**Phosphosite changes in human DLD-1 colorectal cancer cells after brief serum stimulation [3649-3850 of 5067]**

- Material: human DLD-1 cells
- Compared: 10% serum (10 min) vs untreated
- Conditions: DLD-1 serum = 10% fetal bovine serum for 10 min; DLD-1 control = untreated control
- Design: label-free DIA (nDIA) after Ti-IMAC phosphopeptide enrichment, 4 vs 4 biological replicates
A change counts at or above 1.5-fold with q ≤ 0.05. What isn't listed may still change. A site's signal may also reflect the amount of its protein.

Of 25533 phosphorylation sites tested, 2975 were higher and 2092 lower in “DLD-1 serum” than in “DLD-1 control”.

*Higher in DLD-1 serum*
- FTSJ1 S271 – tRNA (cytidine(32)/guanosine(34)-2'-O)-methyltransferase [Q9UET6]; 2.6×, 4/4 agree
- RAPH1 S610 – Ras-associated and pleckstrin homology domains-containing protein 1 [Q70E73]; 2.6×, 4/4 agree
- MCF2L S620 – Guanine nucleotide exchange factor DBS [O15068]; 2.6×, 4/4 agree
- KMT2D T2233 – Histone-lysine N-methyltransferase 2D [O14686]; 2.6×, 4/4 agree
- NUP35 T48 – Nucleoporin NUP35 [Q8NFH5]; 2.6×, 4/4 agree
- TBC1D2 T186 – TBC1 domain family member 2A [Q9BYX2]; 2.6×, 4/4 agree
- NAV3 S1113 – Neuron navigator 3 [Q8IVL0]; 2.6×, 4/4 agree
- TNS3 S811 – Tensin-3 [Q68CZ2]; 2.6×, 4/4 agree
- MEF2C S468 – Myocyte-specific enhancer factor 2C [Q06413]; 2.6×, 4/4 agree
- SHROOM3 S1219 – Protein Shroom3 [Q8TF72]; 2.6×, 4/4 agree
- TLN1 S425 – Talin-1 [Q9Y490]; 2.6×, 4/4 agree
- C2CD2L S502 – Phospholipid transfer protein C2CD2L [O14523]; 2.6×, 4/4 agree
- ZNF280D S104 – Zinc finger protein 280D [Q6N043]; 2.6×, 4/4 agree
- RAPGEF2 S1176 – Rap guanine nucleotide exchange factor 2 [Q9Y4G8]; 2.6×, 4/4 agree
- PLCB3 S537 – 1-phosphatidylinositol 4,5-bisphosphate phosphodiesterase beta-3 [Q01970]; 2.6×, 4/4 agree
- SART1 S448 – U4/U6.U5 tri-snRNP-associated protein 1 [O43290]; 2.6×, 4/4 agree
- PI4K2A S462 – Phosphatidylinositol 4-kinase type 2-alpha [Q9BTU6]; 2.6×, 4/4 agree
- CDC42EP3 S100 – Cdc42 effector protein 3 [Q9UKI2]; 2.6×, 4/4 agree
- SBNO1 S823 – Protein strawberry notch homolog 1 [A3KN83]; 2.6×, 4/4 agree
- PALM2AKAP2 S979 – PALM2-AKAP2 fusion protein [Q9Y2D5]; 2.6×, 4/4 agree
- RGS12 S195 – Regulator of G-protein signaling 12 [O14924]; 2.6×, 4/4 agree
- INO80B S9 – INO80 complex subunit B [Q9C086]; 2.6×, 4/4 agree
- NAB2 S162 – NGFI-A-binding protein 2 [Q15742]; 2.6×, 4/4 agree
- CEP97 S500 – Centrosomal protein of 97 kDa [Q8IW35]; 2.6×, 4/4 agree
- CHD7 S2356 – Chromodomain-helicase-DNA-binding protein 7 [Q9P2D1]; 2.6×, 4/4 agree
- CABLES2 S105 – CDK5 and ABL1 enzyme substrate 2 [Q9BTV7]; 2.6×, 4/4 agree
- TNS3 S866 – Tensin-3 [Q68CZ2]; 2.6×, 4/4 agree
- MKNK2 S452 – MAP kinase-interacting serine/threonine-protein kinase 2 [Q9HBH9]; 2.5×, 4/4 agree
- EPS15L1 S593 – Epidermal growth factor receptor substrate 15-like 1 [Q9UBC2]; 2.5×, 4/4 agree
- AUP1 T367 – Lipid droplet-regulating VLDL assembly factor AUP1 [Q9Y679]; 2.5×, 4/4 agree
- FLNB S932 – Filamin-B [O75369]; 2.5×, 4/4 agree
- NCBP1 S22 – Nuclear cap-binding protein subunit 1 [Q09161]; 2.5×, 4/4 agree
- ARHGEF12 S341 – Rho guanine nucleotide exchange factor 12 [Q9NZN5]; 2.5×, 4/4 agree
- PIK3R2 S262 – Phosphatidylinositol 3-kinase regulatory subunit beta [O00459]; 2.5×, 4/4 agree
- SF3A1 T383 – Splicing factor 3A subunit 1 [Q15459]; 2.5×, 4/4 agree
- TSC22D4 S279 – TSC22 domain family protein 4 [Q9Y3Q8]; 2.5×, 4/4 agree
- BRCA1 T509 – Breast cancer type 1 susceptibility protein [P38398]; 2.5×, 4/4 agree
- DUSP16 S501 – Dual specificity protein phosphatase 16 [Q9BY84]; 2.5×, 4/4 agree
- PPP1R13L S113 – RelA-associated inhibitor [Q8WUF5]; 2.5×, 4/4 agree
- DNAJB2 S134 – DnaJ homolog subfamily B member 2 [P25686]; 2.5×, 4/4 agree
- SON S2238 – Protein SON [P18583]; 2.5×, 4/4 agree
- IRS1 S616 – Insulin receptor substrate 1 [P35568]; 2.5×, 4/4 agree
- CBLL1 S201 – E3 ubiquitin-protein ligase Hakai [Q75N03]; 2.5×, 4/4 agree
- RPS6KA3 S375 – Ribosomal protein S6 kinase alpha-3 [P51812]; 2.5×, 4/4 agree
- ARHGAP42 S587 – Rho GTPase-activating protein 42 [A6NI28]; 2.5×, 4/4 agree
- CEP55 S428 – Centrosomal protein of 55 kDa [Q53EZ4]; 2.5×, 4/4 agree
- SETX S1663 – Probable helicase senataxin [Q7Z333]; 2.5×, 4/4 agree
- ERF T526 – ETS domain-containing transcription factor ERF [P50548]; 2.5×, 4/4 agree
- CCAR2 S124 – Cell cycle and apoptosis regulator protein 2 [Q8N163]; 2.5×, 4/4 agree
- ARHGEF5 S1162 – Rho guanine nucleotide exchange factor 5 [Q12774]; 2.5×, 4/4 agree
- E2F7 S840 – Transcription factor E2F7 [Q96AV8]; 2.5×, 4/4 agree
- PHF2 S655 – Lysine-specific demethylase PHF2 [O75151]; 2.5×, 4/4 agree
- SIPA1L2 S1461 – Signal-induced proliferation-associated 1-like protein 2 [Q9P2F8]; 2.5×, 4/4 agree
- EZR S535 – Ezrin [P15311]; 2.5×, 4/4 agree
- INPPL1 Y886 – Phosphatidylinositol 3,4,5-trisphosphate 5-phosphatase 2 [O15357]; 2.5×, 4/4 agree
- RPS6KA1 S380 – Ribosomal protein S6 kinase alpha-1 [Q15418]; 2.5×, 4/4 agree
- AMFR S516 – E3 ubiquitin-protein ligase AMFR [Q9UKV5]; 2.5×, 4/4 agree
- RAB11FIP3 S52 – Rab11 family-interacting protein 3 [O75154]; 2.5×, 4/4 agree
- CRYBG1 S427 – Beta/gamma crystallin domain-containing protein 1 [Q9Y4K1]; 2.5×, 4/4 agree
- CRYBG1 S424 – Beta/gamma crystallin domain-containing protein 1 [Q9Y4K1]; 2.5×, 4/4 agree
- ARHGAP11A S847 – Rho GTPase-activating protein 11A [Q6P4F7]; 2.5×, 4/4 agree
- PDCD4 S457 – Programmed cell death protein 4 [Q53EL6]; 2.5×, 4/4 agree
- ARHGEF28 S758 – Rho guanine nucleotide exchange factor 28 [Q8N1W1]; 2.5×, 4/4 agree
- SUGT1 T265 – Protein SGT1 homolog [Q9Y2Z0]; 2.5×, 4/4 agree
- PNN S66 – Pinin [Q9H307]; 2.5×, 4/4 agree
- RNF8 S157 – E3 ubiquitin-protein ligase RNF8 [O76064]; 2.5×, 4/4 agree
- PPP1R12A T406 – Protein phosphatase 1 regulatory subunit 12A [O14974]; 2.5×, 4/4 agree
- ASPM S367 – Abnormal spindle-like microcephaly-associated protein [Q8IZT6]; 2.5×, 4/4 agree
- WIPF2 S267 – WAS/WASL-interacting protein family member 2 [Q8TF74]; 2.5×, 4/4 agree
- CDC25B S353 – M-phase inducer phosphatase 2 [P30305]; 2.5×, 4/4 agree
- DPH2 T435 – 2-(3-amino-3-carboxypropyl)histidine synthase subunit 2 [Q9BQC3]; 2.5×, 4/4 agree
- PHF2 S647 and/or T654 – Lysine-specific demethylase PHF2 [O75151]; 2.5×, 4/4 agree
- ITSN1 S978 – Intersectin-1 [Q15811]; 2.5×, 4/4 agree
- KDM1B S13 – Lysine-specific histone demethylase 2 [Q8NB78]; 2.5×, 4/4 agree
- ARHGAP5 S968 – Rho GTPase-activating protein 5 [Q13017]; 2.5×, 4/4 agree
- DDX42 S754 – ATP-dependent RNA helicase DDX42 [Q86XP3]; 2.5×, 4/4 agree
- RPS6KB1 S427 – Ribosomal protein S6 kinase beta-1 [P23443]; 2.5×, 4/4 agree
- MLPH S337 – Melanophilin [Q9BV36]; 2.5×, 4/4 agree
- ZNF503 S102 – Zinc finger protein 503 [Q96F45]; 2.5×, 4/4 agree
- PRKD2 S375 – Serine/threonine-protein kinase D2 [Q9BZL6]; 2.5×, 4/4 agree
- MAST4 S266 – Microtubule-associated serine/threonine-protein kinase 4 [O15021]; 2.5×, 4/4 agree
- MYO9A S1317 – Unconventional myosin-IXa [B2RTY4]; 2.5×, 4/4 agree
- PABIR1 S62 – PPP2R1A-PPP2R2A-interacting phosphatase regulator 1 [Q96E09]; 2.5×, 4/4 agree
- RAB11FIP5 S553 – Rab11 family-interacting protein 5 [Q9BXF6]; 2.5×, 4/4 agree
- MICAL1 S858 – [F-actin]-monooxygenase MICAL1 [Q8TDZ2]; 2.5×, 4/4 agree
- PI4KB T517 – Phosphatidylinositol 4-kinase beta [Q9UBF8]; 2.5×, 4/4 agree
- EPS8 S685 – Epidermal growth factor receptor kinase substrate 8 [Q12929]; 2.5×, 4/4 agree
- LRBA S1135 – Lipopolysaccharide-responsive and beige-like anchor protein [P50851]; 2.5×, 4/4 agree
- CDCA5 S75 – Sororin [Q96FF9]; 2.5×, 4/4 agree
- SYDE2 S1082 – Rho GTPase-activating protein SYDE2 [Q5VT97]; 2.5×, 4/4 agree
- LIMCH1 S750 – LIM and calponin homology domains-containing protein 1 [Q9UPQ0]; 2.5×, 4/4 agree
- HNF4A Y144 – Hepatocyte nuclear factor 4-alpha [P41235]; 2.4×, 4/4 agree
- NCOR2 S1323 – Nuclear receptor corepressor 2 [Q9Y618]; 2.4×, 4/4 agree
- TNKS1BP1 S1385 – 182 kDa tankyrase-1-binding protein [Q9C0C2]; 2.4×, 4/4 agree
- TBC1D10B S707 – TBC1 domain family member 10B [Q4KMP7]; 2.4×, 4/4 agree
- AHDC1 T1511 – Transcription factor Gibbin [Q5TGY3]; 2.4×, 4/4 agree
- PAK1 T423 – Serine/threonine-protein kinase PAK 1 [Q13153]; 2.4×, 4/4 agree
- ZC3H3 S383 – Zinc finger CCCH domain-containing protein 3 [Q8IXZ2]; 2.4×, 4/4 agree
- LIMD1 S424 – LIM domain-containing protein 1 [Q9UGP4]; 2.4×, 4/4 agree
- EPRS1 S747 – Bifunctional glutamate/proline--tRNA ligase [P07814]; 2.4×, 4/4 agree
- REPS1 S482 – RalBP1-associated Eps domain-containing protein 1 [Q96D71]; 2.4×, 4/4 agree

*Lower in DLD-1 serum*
- HBS1L T231 – HBS1-like protein [Q9Y450]; 1.7×, 4/4 agree
- ARHGAP29 S98 – Rho GTPase-activating protein 29 [Q52LW3]; 1.7×, 4/4 agree
- CHAMP1 S264 – Chromosome alignment-maintaining phosphoprotein 1 [Q96JM3]; 1.7×, 4/4 agree
- ARHGAP21 T234 – Rho GTPase-activating protein 21 [Q5T5U3]; 1.7×, 4/4 agree
- CDK11B S232 – Cyclin-dependent kinase 11B [P21127]; 1.7×, 4/4 agree
- EIF3A S1188 – Eukaryotic translation initiation factor 3 subunit A [Q14152]; 1.7×, 4/4 agree
- NUP98 S1023 – Nuclear pore complex protein Nup98-Nup96 [P52948]; 1.7×, 4/4 agree
- USP43 S1065 – Ubiquitin carboxyl-terminal hydrolase 43 [Q70EL4]; 1.7×, 4/4 agree
- SASH1 S101 – SAM and SH3 domain-containing protein 1 [O94885]; 1.7×, 4/4 agree
- RGS3 S401 – Regulator of G-protein signaling 3 [P49796]; 1.7×, 4/4 agree
- TBC1D4 S570 – TBC1 domain family member 4 [O60343]; 1.7×, 4/4 agree
- RIDA S136 – 2-iminobutanoate/2-iminopropanoate deaminase [P52758]; 1.7×, 4/4 agree
- ANKRD28 S1011 – Serine/threonine-protein phosphatase 6 regulatory ankyrin repeat subunit A [O15084]; 1.7×, 4/4 agree
- ANKS1A S624 – Ankyrin repeat and SAM domain-containing protein 1A [Q92625]; 1.7×, 4/4 agree
- DOT1L T480 – Histone-lysine N-methyltransferase, H3 lysine-79 specific [Q8TEK3]; 1.7×, 4/4 agree
- SLAIN2 S160 – SLAIN motif-containing protein 2 [Q9P270]; 1.7×, 4/4 agree
- FRMD4B S662 – FERM domain-containing protein 4B [Q9Y2L6]; 1.7×, 4/4 agree
- INCENP S143 – Inner centromere protein [Q9NQS7]; 1.7×, 4/4 agree
- CHERP S815 – Calcium homeostasis endoplasmic reticulum protein [Q8IWX8]; 1.7×, 4/4 agree
- CHERP T819 – Calcium homeostasis endoplasmic reticulum protein [Q8IWX8]; 1.7×, 4/4 agree
- CHERP S817 – Calcium homeostasis endoplasmic reticulum protein [Q8IWX8]; 1.7×, 4/4 agree
- PML S527 – Protein PML [P29590]; 1.7×, 4/4 agree
- EPS8L1 T187 – Epidermal growth factor receptor kinase substrate 8-like protein 1 [Q8TE68]; 1.7×, 4/4 agree
- CCP110 S400 – Centriolar coiled-coil protein of 110 kDa [O43303]; 1.7×, 4/4 agree
- PAK6 S351 – Serine/threonine-protein kinase PAK 6 [Q9NQU5]; 1.7×, 4/4 agree
- CCDC88A S1702 – Girdin [Q3V6T2]; 1.7×, 4/4 agree
- KIAA1217 S357 – Sickle tail protein homolog [Q5T5P2]; 1.7×, 4/4 agree
- RNPC3 S108 – RNA-binding region-containing protein 3 [Q96LT9]; 1.7×, 4/4 agree
- ABL2 S602 – Tyrosine-protein kinase ABL2 [P42684]; 1.7×, 4/4 agree
- TNS1 S1401 – Tensin-1 [Q9HBL0]; 1.7×, 4/4 agree
- PHACTR2 S237 – Phosphatase and actin regulator 2 [O75167]; 1.7×, 4/4 agree
- ITGB4 S1747 – Integrin beta-4 [P16144]; 1.7×, 4/4 agree
- PIK3C2B S13 – Phosphatidylinositol 4-phosphate 3-kinase C2 domain-containing subunit beta [O00750]; 1.7×, 4/4 agree
- CRACDL S881 – CRACD-like protein [Q6NV74]; 1.7×, 4/4 agree
- CIT S1971 – Citron Rho-interacting kinase [O14578]; 1.7×, 4/4 agree
- CLN6 S23 – Ceroid-lipofuscinosis neuronal protein 6 [Q9NWW5]; 1.7×, 4/4 agree
- FRMD4B S372 – FERM domain-containing protein 4B [Q9Y2L6]; 1.7×, 4/4 agree
- HOOK1 S450 – Protein Hook homolog 1 [Q9UJC3]; 1.7×, 4/4 agree
- CAMK2B S280 – Calcium/calmodulin-dependent protein kinase type II subunit beta [Q13554]; 1.7×, 4/4 agree
- SPICE1 S640 – Spindle and centriole-associated protein 1 [Q8N0Z3]; 1.7×, 4/4 agree
- RPLP1 S83 – Large ribosomal subunit protein P1 [P05386]; 1.7×, 4/4 agree
- ESCO1 S200 – N-acetyltransferase ESCO1 [Q5FWF5]; 1.7×, 4/4 agree
- RIF1 T1408 – Telomere-associated protein RIF1 [Q5UIP0]; 1.7×, 4/4 agree
- TRIP12 S1016 – E3 ubiquitin-protein ligase TRIP12 [Q14669]; 1.7×, 4/4 agree
- KRT18 S42 – Keratin, type I cytoskeletal 18 [P05783]; 1.7×, 4/4 agree
- TAF1 T1701 – Transcription initiation factor TFIID subunit 1 [P21675]; 1.7×, 4/4 agree
- CLIP1 T182 – CAP-Gly domain-containing linker protein 1 [P30622]; 1.7×, 4/4 agree
- SRRM2 S2121 – Serine/arginine repetitive matrix protein 2 [Q9UQ35]; 1.7×, 4/4 agree
- MEF2D S251 – Myocyte-specific enhancer factor 2D [Q14814]; 1.7×, 4/4 agree
- FOXK2 S424 – Forkhead box protein K2 [Q01167]; 1.7×, 4/4 agree
- TCOF1 T914 – Treacle protein [Q13428]; 1.7×, 4/4 agree
- DOCK8 S451 – Dedicator of cytokinesis protein 8 [Q8NF50]; 1.7×, 4/4 agree
- UVRAG S498 – UV radiation resistance-associated gene protein [Q9P2Y5]; 1.7×, 4/4 agree
- SENP6 S352 – Sentrin-specific protease 6 [Q9GZR1]; 1.7×, 4/4 agree
- MYLK S343 – Myosin light chain kinase, smooth muscle [Q15746]; 1.7×, 4/4 agree
- CTNNAL1 S374 – Alpha-catulin [Q9UBT7]; 1.7×, 4/4 agree
- TRIM25 S100 – E3 ubiquitin/ISG15 ligase TRIM25 [Q14258]; 1.7×, 4/4 agree
- ILF3 S190 – Interleukin enhancer-binding factor 3 [Q12906]; 1.7×, 4/4 agree
- MACC1 S19 – Metastasis-associated in colon cancer protein 1 [Q6ZN28]; 1.7×, 4/4 agree
- SARG S519 – Specifically androgen-regulated gene protein [Q9BW04]; 1.7×, 4/4 agree
- SYMPK S510 – Symplekin [Q92797]; 1.7×, 4/4 agree
- MYRIP S335 – Rab effector MyRIP [Q8NFW9]; 1.7×, 4/4 agree
- CLDN12 S228 – Claudin-12 [P56749]; 1.7×, 4/4 agree
- CLASP1 S1091 – CLIP-associating protein 1 [Q7Z460]; 1.7×, 4/4 agree
- DPYSL3 S522 – Dihydropyrimidinase-related protein 3 [Q14195]; 1.7×, 4/4 agree
- PGBD3 S86 – PiggyBac transposable element-derived protein 3 [Q8N328]; 1.7×, 4/4 agree
- PPFIA3 S1164 – Liprin-alpha-3 [O75145]; 1.7×, 4/4 agree
- ITPRID2 S270 – Protein ITPRID2 [P28290]; 1.7×, 4/4 agree
- CREB3L2 S234 – Cyclic AMP-responsive element-binding protein 3-like protein 2 [Q70SY1]; 1.7×, 4/4 agree
- SKI S383 – Ski oncogene [P12755]; 1.7×, 4/4 agree
- ICE1 S1712 – Little elongation complex subunit 1 [Q9Y2F5]; 1.7×, 4/4 agree
- N4BP1 T242 – NEDD4-binding protein 1 [O75113]; 1.7×, 4/4 agree
- RBL2 T417 – Retinoblastoma-like protein 2 [Q08999]; 1.6×, 4/4 agree
- KMT2C S2937 – Histone-lysine N-methyltransferase 2C [Q8NEZ4]; 1.6×, 4/4 agree
- PPP1R13L S594 – RelA-associated inhibitor [Q8WUF5]; 1.6×, 4/4 agree
- MVB12A S232 – Multivesicular body subunit 12A [Q96EY5]; 1.6×, 4/4 agree
- SMAD2 T8 – Mothers against decapentaplegic homolog 2 [Q15796]; 1.6×, 4/4 agree
- ZC3HAV1 S257 – Zinc finger CCCH-type antiviral protein 1 [Q7Z2W4]; 1.6×, 4/4 agree
- ZBTB21 S981 – Zinc finger and BTB domain-containing protein 21 [Q9ULJ3]; 1.6×, 4/4 agree
- ZBTB21 S983 – Zinc finger and BTB domain-containing protein 21 [Q9ULJ3]; 1.6×, 4/4 agree
- WIZ S1006 – Protein Wiz [O95785]; 1.6×, 4/4 agree
- ZSWIM8 S1130 – Zinc finger SWIM domain-containing protein 8 [A7E2V4]; 1.6×, 4/4 agree
- STK4 S410 – Serine/threonine-protein kinase 4 [Q13043]; 1.6×, 4/4 agree
- HTT S432 – Huntingtin [P42858]; 1.6×, 4/4 agree
- SENP3 S169 – Sentrin-specific protease 3 [Q9H4L4]; 1.6×, 4/4 agree
- UNG S14 – Uracil-DNA glycosylase [P13051]; 1.6×, 4/4 agree
- CFAP97 S488 – Cilia- and flagella-associated protein 97 [Q9P2B7]; 1.6×, 4/4 agree
- NOTCH2 T1802 – Neurogenic locus notch homolog protein 2 [Q04721]; 1.6×, 4/4 agree
- SETD1A S1103 – Histone-lysine N-methyltransferase SETD1A [O15047]; 1.6×, 4/4 agree
- ERBIN T1116 – Erbin [Q96RT1]; 1.6×, 4/4 agree
- NOTCH2 S2115 – Neurogenic locus notch homolog protein 2 [Q04721]; 1.6×, 4/4 agree
- ZMYM4 S1241 – Zinc finger MYM-type protein 4 [Q5VZL5]; 1.6×, 4/4 agree
- GRB7 S368 – Growth factor receptor-bound protein 7 [Q14451]; 1.6×, 4/4 agree
- SRRM2 S358 – Serine/arginine repetitive matrix protein 2 [Q9UQ35]; 1.6×, 4/4 agree
- LASP1 S99 – LIM and SH3 domain protein 1 [Q14847]; 1.6×, 4/4 agree
- FRMD4B T666 – FERM domain-containing protein 4B [Q9Y2L6]; 1.6×, 4/4 agree
- MAP4 S928 – Microtubule-associated protein 4 [P27816]; 1.6×, 4/4 agree
- PPP1R13L S134 – RelA-associated inhibitor [Q8WUF5]; 1.6×, 4/4 agree
- ATP2B1 S1208 – Plasma membrane calcium-transporting ATPase 1 [P20020]; 1.6×, 4/4 agree
- PPP1R13L S395 – RelA-associated inhibitor [Q8WUF5]; 1.6×, 4/4 agree
- AHNAK S2387 – Neuroblast differentiation-associated protein AHNAK [Q09666]; 1.6×, 4/4 agree